FACE1 – CAAX prenyl protease 1 homolog, Oryza sativa

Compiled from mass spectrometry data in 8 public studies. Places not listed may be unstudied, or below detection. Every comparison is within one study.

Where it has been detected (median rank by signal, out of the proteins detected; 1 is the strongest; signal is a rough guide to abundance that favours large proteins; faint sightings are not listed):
- seed | rank 580 of 6000 (1 study)
- leaf | rank 1600 of 6800 (6 studies, 590 to 4000)
- shoot | rank 2100 of 4300 (1 study)
- shoot (Oryza sativa with Rhizoctonia solani) | rank 2500 of 4300 (1 study)
- seedling | rank 2500 of 4200 (1 study)

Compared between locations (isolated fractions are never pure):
- Oryza sativa; seed vs leaf: 3.3x higher (n=3)